## Nup155 (Nuclear pore complex protein Nup155) in Rattus norvegicus

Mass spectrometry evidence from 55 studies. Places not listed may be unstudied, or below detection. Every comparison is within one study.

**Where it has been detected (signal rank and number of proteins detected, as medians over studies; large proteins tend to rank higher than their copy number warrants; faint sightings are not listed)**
  INS-1E cells	no. 750 of 6300 (2 studies, 350 to 1200)
  heart primordium	no. 810 of 7200 (1 study)
  INS-1 832/13 cells	no. 590 of 3200 (1 study)
  primitive heart tube	no. 910 of 7100 (1 study)
  R28 cells	no. 870 of 4200 (1 study)
  RCS cells	no. 800 of 3400 (1 study)
  thymus	no. 880 of 3800 (1 study)
  astrocytes	no. 880 of 3700 (1 study)
  Sertoli cells	no. 1100 of 4400 (1 study)
  neurointermediate lobe of pituitary	no. 1400 of 7400 (2 studies, 1200 to 1600)
  spermatocytes	no. 1200 of 4300 (1 study)
  biotube graft	no. 770 of 1600 (1 study)
  lateral septum	no. 1200 of 3800 (1 study)
  INS-1 cells	no. 1500 of 5000 (1 study)
  cardiomyocyte-neuron co-culture	no. 1000 of 2500 (1 study)
  prostate	no. 1500 of 3900 (1 study)
  C6 cells	no. 890 of 1300 (1 study)
  ovary	no. 1200 of 2400 (1 study)
  cardiomyocytes	no. 1700 of 4200 (2 studies, 1600 to 1700)
  spermatids	no. 1700 of 4200 (1 study)
  glomerulus	no. 2100 of 6200 (1 study)
  cortical neurons	no. 1800 of 4700 (1 study)
  hippocampus	no. 2400 of 8000 (3 studies, 2300 to 3700)
  oligodendrocyte precursor cells	no. 1600 of 3400 (1 study)
  NR8383 cells	no. 2200 of 6000 (1 study)
  heart ventricle	no. 1300 of 2100 (1 study)
  submandibular gland	no. 2000 of 4700 (1 study)
  cultured neuronal cells	no. 2400 of 6300 (1 study)
  bone marrow mesenchymal stromal cells	no. 2600 of 7300 (1 study)
  left atrium	no. 2300 of 5600 (1 study)
  right atrium	no. 2300 of 5700 (1 study)
  PC12 cells	no. 1900 of 3600 (1 study)
  kidney	no. 2800 of 7600 (2 studies, 2500 to 3200)
  atrial cardiomyocytes	no. 2200 of 4400 (1 study)
  heart	no. 2300 of 4600 (5 studies, 780 to 4100)
  spinal cord	no. 2700 of 6200 (3 studies, 630 to 4700)
  right ventricle	no. 2500 of 5300 (1 study)
  lung	no. 3000 of 7600 (2 studies, 2700 to 3300)
  left ventricle	no. 2500 of 5400 (1 study)
  kidney tubules	no. 2700 of 5900 (1 study)
  frontal cortex	no. 2700 of 5800 (2 studies, 2200 to 3200)
  cerebellum molecular layer	no. 2900 of 5100 (1 study)
  brain	no. 3100 of 5700 (2 studies, 2000 to 4100)
  liver	no. 2600 of 4100 (5 studies, 1200 to 3000)
  cerebellar white matter	no. 3100 of 4900 (1 study)

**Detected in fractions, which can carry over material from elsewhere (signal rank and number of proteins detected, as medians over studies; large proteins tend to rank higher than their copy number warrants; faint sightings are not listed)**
  INS-1E cells, nucleus	no. 36 of 9300 (1 study)
  INS-1E cells, membranes	no. 360 of 9300 (1 study)
  L6 myoblasts, membranes	no. 800 of 6200 (1 study)
  cardiomyocytes, membranes and myofilaments	no. 410 of 1500 (1 study)

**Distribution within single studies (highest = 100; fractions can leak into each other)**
  fractions of INS-1E cells: nucleus 100, whole 8, membranes 8, cytoplasm 1

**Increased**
  membrane-enriched fraction of rat L6 myoblast cell line differentiated into myotubes; 3 days of differentiation vs undifferentiated myoblasts: 1.4-fold (n=3)
  membrane-enriched fraction of rat L6 myoblast cell line differentiated into myotubes; 7-day myotubes vs undifferentiated myoblasts: 1.4-fold (n=3)

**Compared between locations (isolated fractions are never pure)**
  Rattus norvegicus; cardiac fibroblasts vs cardiomyocytes: 3.4-fold lower (n=3)
  Rattus norvegicus INS-1E cells; cytoplasm vs total lysate: 9.4-fold lower (n=3)
  Rattus norvegicus INS-1E cells; nucleus vs total lysate: 12-fold higher (n=3)